# Macaca fascicularis MAP4 (Microtubule-associated protein)

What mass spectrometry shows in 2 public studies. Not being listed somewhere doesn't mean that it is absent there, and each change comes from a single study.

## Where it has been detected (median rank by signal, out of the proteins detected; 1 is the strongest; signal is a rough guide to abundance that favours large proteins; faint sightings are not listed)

- spinal cord — rank 310 of 5200 (1 study)
- cerebral cortex — rank 700 of 5300 (1 study)

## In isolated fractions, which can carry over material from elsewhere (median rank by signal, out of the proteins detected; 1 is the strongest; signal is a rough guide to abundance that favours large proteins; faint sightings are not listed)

- cerebral cortex, synaptosomes — rank 520 of 7900 (1 study)